Transcriptional regulatory protein ComA (comA) in Bacillus subtilis

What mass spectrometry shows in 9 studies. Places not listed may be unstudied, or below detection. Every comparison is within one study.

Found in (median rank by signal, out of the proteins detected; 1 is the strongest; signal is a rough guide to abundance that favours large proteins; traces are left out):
  pellicle biofilm [rank 850 of 2500 (1 study)]
  cultured cells [rank 890 of 1700 (6 studies, 310 to 1100)]
  spores and germinating cells [rank 1000 of 1500 (1 study)]

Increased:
  32 h vs 8 h of biofilm growth, in pellicle biofilm of Bacillus subtilis NCIB 3610: 1.6x (n=3)

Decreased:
  subtilin-induced IsaA production (2 h) vs non-induced, in cytosolic fraction of Bacillus subtilis 168 carrying pRAG3::isaA grown in LB medium: quantified only in non-induced (n=3)
  subtilin-induced IsaA production (2 h) vs non-induced, in crude membrane fraction of Bacillus subtilis 168 carrying pRAG3::isaA grown in LB medium: quantified only in non-induced (n=3)